Title: Coiled-coil domain containing 6 (CCDC6) in Equus caballus [ENSECAP00000004668]

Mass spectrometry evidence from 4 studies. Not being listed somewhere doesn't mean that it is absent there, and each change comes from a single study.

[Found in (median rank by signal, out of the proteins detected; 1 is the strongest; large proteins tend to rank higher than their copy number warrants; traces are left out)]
endometrium [rank 1100 of 2000 (1 study)]
superficial digital flexor tendon [rank 2000 of 4600 (1 study)]
myofibroblasts [rank 1800 of 3200 (1 study)]
left atrium [rank 2300 of 4500 (1 study)]
right atrium [rank 2400 of 4800 (1 study)]
deep digital flexor tendon [rank 2100 of 3900 (1 study)]
common digital extensor tendon [rank 2200 of 3800 (1 study)]
right ventricle [rank 2700 of 4600 (1 study)]
left ventricle [rank 2700 of 4500 (1 study)]